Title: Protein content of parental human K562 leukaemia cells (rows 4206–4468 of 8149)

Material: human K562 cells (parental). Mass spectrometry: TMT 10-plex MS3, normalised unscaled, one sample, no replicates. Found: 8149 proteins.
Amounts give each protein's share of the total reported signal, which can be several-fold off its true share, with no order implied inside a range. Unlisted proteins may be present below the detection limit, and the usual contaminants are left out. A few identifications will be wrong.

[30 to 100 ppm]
gene_name,name
AAGAB,Alpha- and gamma-adaptin-binding protein p34
AASS,"Alpha-aminoadipic semialdehyde synthase, mitochondrial"
ABT1,Activator of basal transcription 1
AC092647.5,
ACSF2,"Medium-chain acyl-CoA ligase ACSF2, mitochondrial"
ACTBL2,Beta-actin-like protein 2
ADO,2-aminoethanethiol dioxygenase
AFTPH,Aftiphilin
AIFM2,Ferroptosis suppressor protein 1
ALKBH4,Alpha-ketoglutarate-dependent dioxygenase alkB homolog 4
ANKRD11,Ankyrin repeat domain-containing protein 11
ANTXR2,Anthrax toxin receptor 2
AP3S1,AP-3 complex subunit sigma-1
ARHGAP19-SLIT1,ARHGAP19-SLIT1 readthrough (NMD candidate)
ARL2BP,ADP-ribosylation factor-like protein 2-binding protein
ARL6IP4,ADP-ribosylation factor-like protein 6-interacting protein 4
ARRB2,Beta-arrestin-2
ATAD1,Outer mitochondrial transmembrane helix translocase
ATG16L1,Autophagy-related protein 16-1
ATP5F1E,"ATP synthase F(1) complex subunit epsilon, mitochondrial"
BABAM2,BRISC and BRCA1-A complex member 2
BAG1,BAG family molecular chaperone regulator 1
BAP1,Ubiquitin carboxyl-terminal hydrolase BAP1
BEND3,BEN domain-containing protein 3
BET1,BET1 homolog
BIRC5,Baculoviral IAP repeat-containing protein 5
BOLA2,BolA-like protein 2
BRD9,Bromodomain-containing protein 9
BRIP1,Fanconi anemia group J protein
BRMS1,Breast cancer metastasis-suppressor 1
C12orf29,chromosome 12 open reading frame 29
C1orf112,chromosome 1 open reading frame 112
C8orf82,UPF0598 protein C8orf82
CASP10,Caspase-10
CASP8AP2,CASP8-associated protein 2
CCDC127,Coiled-coil domain-containing protein 127
CCDC134,Coiled-coil domain-containing protein 134
CCDC77,Coiled-coil domain-containing protein 77
CCDC90B,"Coiled-coil domain-containing protein 90B, mitochondrial"
CD151,CD151 antigen
CD74,HLA class II histocompatibility antigen gamma chain
CDK4,Cyclin-dependent kinase 4
CENPQ,Centromere protein Q
CFAP20,Cilia- and flagella-associated protein 20
CGGBP1,CGG triplet repeat-binding protein 1
CHCHD5,Coiled-coil-helix-coiled-coil-helix domain-containing protein 5
CHMP1B,Charged multivesicular body protein 1b
CHMP3,Charged multivesicular body protein 3
CHMP6,Charged multivesicular body protein 6
CLEC16A,Protein CLEC16A
CMC1,COX assembly mitochondrial protein homolog
CNNM4,Metal transporter CNNM4
COX11,"Cytochrome c oxidase assembly protein COX11, mitochondrial"
COX7A2L,"Cytochrome c oxidase subunit 7A2-like, mitochondrial"
CSPP1,Centrosome and spindle pole-associated protein 1
CTBP2,C-terminal-binding protein 2
CUEDC2,CUE domain-containing protein 2
CUL7,Cullin-7
CYTH1,Cytohesin-1
DERA,Deoxyribose-phosphate aldolase
DHCR24,Delta(24)-sterol reductase
DLGAP4,Disks large-associated protein 4
DNA2,DNA replication ATP-dependent helicase/nuclease DNA2
DOK1,Docking protein 1
DONSON,Protein downstream neighbor of Son
DPH2,2-(3-amino-3-carboxypropyl)histidine synthase subunit 2
DTWD1,tRNA-uridine aminocarboxypropyltransferase 1
DVL2,Segment polarity protein dishevelled homolog DVL-2
EDEM3,ER degradation-enhancing alpha-mannosidase-like protein 3
EIF2AK1,Eukaryotic translation initiation factor 2-alpha kinase 1
EPB41,Protein 4.1
ESCO2,N-acetyltransferase ESCO2
ETNK1,Ethanolamine kinase 1
EXOSC6,Exosome complex component MTR3
FAM103A1,family with sequence similarity 103 member A1
FAM117A,Protein FAM117A
FAM177A1,Protein FAM177A1
FAM207A,family with sequence similarity 207 member A
FAM210A,Protein FAM210A
FAM76A,Protein FAM76A
FBXO4,F-box only protein 4
FBXO5,F-box only protein 5
FBXO7,F-box only protein 7
FBXW11,F-box/WD repeat-containing protein 11
FIBP,Acidic fibroblast growth factor intracellular-binding protein
FIG4,Polyphosphoinositide phosphatase
FLCN,Folliculin
FPGT,Fucose-1-phosphate guanylyltransferase
FXN,"Frataxin, mitochondrial"
GATB,"Glutamyl-tRNA(Gln) amidotransferase subunit B, mitochondrial"
GCFC2,Intron Large complex component GCFC2
GDAP2,Ganglioside-induced differentiation-associated protein 2
GDPD1,Lysophospholipase D GDPD1
GHDC,GH3 domain-containing protein
GINS4,DNA replication complex GINS protein SLD5
GLRX5,"Glutaredoxin-related protein 5, mitochondrial"
GMPPA,Mannose-1-phosphate guanylyltransferase regulatory subunit alpha
GNB4,Guanine nucleotide-binding protein subunit beta-4
GOSR2,Golgi SNAP receptor complex member 2
GPAA1,GPI-anchor transamidase component GPAA1
GSTCD,Glutathione S-transferase C-terminal domain-containing protein
GSTZ1,Maleylacetoacetate isomerase
GTF2A1,Transcription initiation factor IIA subunit 1
GTF2H3,General transcription factor IIH subunit 3
HEATR6,HEAT repeat-containing protein 6
HIKESHI,Protein Hikeshi
HPS3,BLOC-2 complex member HPS3
ICE1,Little elongation complex subunit 1
IDH3G,"Isocitrate dehydrogenase [NAD] subunit gamma, mitochondrial"
ING5,Inhibitor of growth protein 5
ITM2B,Integral membrane protein 2B
KBTBD2,Kelch repeat and BTB domain-containing protein 2
KHDC4,KH homology domain-containing protein 4
KIAA1191,Putative monooxygenase p33MONOX
KIF3B,Kinesin-like protein KIF3B
KMT5A,N-lysine methyltransferase KMT5A
KRAS,GTPase KRas
KYAT1,Kynurenine--oxoglutarate transaminase 1
LIAS,"Lipoyl synthase, mitochondrial"
LONP2,"Lon protease homolog 2, peroxisomal"
LYZ,Lysozyme C
MAP2K3,Dual specificity mitogen-activated protein kinase kinase 3
MAP4K5,Mitogen-activated protein kinase kinase kinase kinase 5
MBTD1,MBT domain-containing protein 1
MDK,Midkine
METTL5,rRNA N(6)-adenosine-methyltransferase METTL5
MGST1,Microsomal glutathione S-transferase 1
MIEF1,mitochondrial elongation factor 1
MINK1,Misshapen-like kinase 1
MKRN1,E3 ubiquitin-protein ligase makorin-1
MLLT10,Protein AF-10
MLX,Max-like protein X
MMAB,Corrinoid adenosyltransferase MMAB
MRPL4,Large ribosomal subunit protein uL4m
MRPL50,Large ribosomal subunit protein mL50
MRPS18B,Small ribosomal subunit protein mS40
MSMO1,Methylsterol monooxygenase 1
MTERF3,"Transcription termination factor 3, mitochondrial"
MTMR3,"Phosphatidylinositol-3,5-bisphosphate 3-phosphatase MTMR3"
MUL1,Mitochondrial ubiquitin ligase activator of NFKB 1
NAF1,H/ACA ribonucleoprotein complex non-core subunit NAF1
NCBP2,Nuclear cap-binding protein subunit 2
NCEH1,Neutral cholesterol ester hydrolase 1
NDUFA2,NADH dehydrogenase [ubiquinone] 1 alpha subcomplex subunit 2
NDUFA6,NADH dehydrogenase [ubiquinone] 1 alpha subcomplex subunit 6
NDUFAF1,"Complex I intermediate-associated protein 30, mitochondrial"
NDUFAF3,NADH dehydrogenase [ubiquinone] 1 alpha subcomplex assembly factor 3
NPAT,Protein NPAT
NSMCE1,Non-structural maintenance of chromosomes element 1 homolog
NT5C,"5'(3')-deoxyribonucleotidase, cytosolic type"
NUBP2,Cytosolic Fe-S cluster assembly factor NUBP2
OAS2,2'-5'-oligoadenylate synthase 2
OSBPL11,Oxysterol-binding protein-related protein 11
OSTF1,Osteoclast-stimulating factor 1
PAGE1,P antigen family member 1
PAN3,PAN2-PAN3 deadenylation complex subunit PAN3
PANK2,"Pantothenate kinase 2, mitochondrial"
PAPOLG,Poly(A) polymerase gamma
PARS2,"Probable proline--tRNA ligase, mitochondrial"
PAXX,Protein PAXX
PCYOX1L,Prenylcysteine oxidase 1-like
PDZD8,PDZ domain-containing protein 8
PHF20L1,PHD finger protein 20-like protein 1
PHLDB1,Pleckstrin homology-like domain family B member 1
PI4K2B,Phosphatidylinositol 4-kinase type 2-beta
PI4KB,Phosphatidylinositol 4-kinase beta
PNPLA6,Patatin-like phospholipase domain-containing protein 6
POLG2,DNA polymerase subunit gamma-2
POLR2G,DNA-directed RNA polymerase II subunit RPB7
POTEJ,POTE ankyrin domain family member J
PPP6R2,Serine/threonine-protein phosphatase 6 regulatory subunit 2
PRPF18,Pre-mRNA-splicing factor 18
PTMA,Prothymosin alpha
PTPMT1,Phosphatidylglycerophosphatase and protein-tyrosine phosphatase 1
PTPN18,Tyrosine-protein phosphatase non-receptor type 18
PXDN,Peroxidasin homolog
RAB3IP,Rab-3A-interacting protein
RABEPK,Rab9 effector protein with kelch motifs
RBPJ,Recombining binding protein suppressor of hairless
RC3H1,Roquin-1
RCCD1,RCC1 domain-containing protein 1
RENBP,N-acylglucosamine 2-epimerase
RIOX1,Ribosomal oxygenase 1
RIPOR1,Rho family-interacting cell polarization regulator 1
RNF169,E3 ubiquitin-protein ligase RNF169
ROR2,Tyrosine-protein kinase transmembrane receptor ROR2
RPF1,Ribosome production factor 1
RPP40,Ribonuclease P protein subunit p40
RPS6KB2,Ribosomal protein S6 kinase beta-2
RPUSD3,Mitochondrial mRNA pseudouridine synthase RPUSD3
RSPRY1,RING finger and SPRY domain-containing protein 1
SCAP,Sterol regulatory element-binding protein cleavage-activating protein
SCLY,Selenocysteine lyase
SCPEP1,Retinoid-inducible serine carboxypeptidase
SEC11A,Signal peptidase complex catalytic subunit SEC11A
SERF2,Small EDRK-rich factor 2
SETMAR,Histone-lysine N-methyltransferase SETMAR
SGTB,Small glutamine-rich tetratricopeptide repeat-containing protein beta
SH3KBP1,SH3 domain-containing kinase-binding protein 1
SHKBP1,SH3KBP1-binding protein 1
SLC12A4,Solute carrier family 12 member 4
SLC30A1,Proton-coupled zinc antiporter SLC30A1
SLC38A5,Sodium-coupled neutral amino acid transporter 5
SMARCA1,SWI/SNF-related matrix-associated actin-dependent regulator of chromatin subfamily A member 1
SMG9,Nonsense-mediated mRNA decay factor SMG9
SMYD2,N-lysine methyltransferase SMYD2
SMYD5,Protein-lysine N-trimethyltransferase SMYD5
SOAT1,Sterol O-acyltransferase 1
SP3,Transcription factor Sp3
SPATS2,Spermatogenesis-associated serine-rich protein 2
SPDL1,Protein Spindly
SPICE1,Spindle and centriole-associated protein 1
SPRYD4,SPRY domain-containing protein 4
SREBF2,Sterol regulatory element-binding protein 2
SRP19,Signal recognition particle 19 kDa protein
STIL,SCL-interrupting locus protein
STK38L,Serine/threonine-protein kinase 38-like
STX10,Syntaxin-10
SUMF2,Inactive C-alpha-formylglycine-generating enzyme 2
TAPT1,Transmembrane anterior posterior transformation protein 1 homolog
TATDN2,3'-5' RNA nuclease TATDN2
TBC1D1,TBC1 domain family member 1
TBL1X,F-box-like/WD repeat-containing protein TBL1X
TCF25,Ribosome quality control complex subunit TCF25
TGFBR1,TGF-beta receptor type-1
TIMM21,Mitochondrial import inner membrane translocase subunit Tim21
TIMM8A,Mitochondrial import inner membrane translocase subunit Tim8 A
TMEM173,transmembrane protein 173
TMEM201,Transmembrane protein 201
TMEM30A,Cell cycle control protein 50A
TOM1,Target of Myb1 membrane trafficking protein
TRABD,TraB domain-containing protein
TRAF6,TNF receptor-associated factor 6
TRAPPC2L,Trafficking protein particle complex subunit 2-like protein
TRAPPC4,Trafficking protein particle complex subunit 4
TRIM21,E3 ubiquitin-protein ligase TRIM21
TRIM32,E3 ubiquitin-protein ligase TRIM32
TRIM41,E3 ubiquitin-protein ligase TRIM41
TRNAU1AP,tRNA selenocysteine 1-associated protein 1
TSEN54,tRNA-splicing endonuclease subunit Sen54
TTC33,Tetratricopeptide repeat protein 33
TTL,Tubulin--tyrosine ligase
TUBB4A,Tubulin beta-4A chain
TUBE1,Tubulin epsilon chain
UBE2H,Ubiquitin-conjugating enzyme E2 H
UBE2R2,Ubiquitin-conjugating enzyme E2 R2
UBQLN2,Ubiquilin-2
UHRF2,E3 ubiquitin-protein ligase UHRF2
UQCC1,Ubiquinol-cytochrome c reductase complex assembly factor 1
USP13,Ubiquitin carboxyl-terminal hydrolase 13
USP22,Ubiquitin carboxyl-terminal hydrolase 22
WDR37,WD repeat-containing protein 37
WDR7,WD repeat-containing protein 7
WDR81,WD repeat-containing protein 81
WEE1,Wee1-like protein kinase
ZBTB8OS,Protein archease
ZHX2,Zinc fingers and homeoboxes protein 2
ZMYM1,Zinc finger MYM-type protein 1
ZNF281,Zinc finger protein 281
ZNF384,Zinc finger protein 384
ZNF385A,Zinc finger protein 385A
ZNF768,Zinc finger protein 768
ZWINT,Outer kinetochore KNL1 complex subunit ZWINT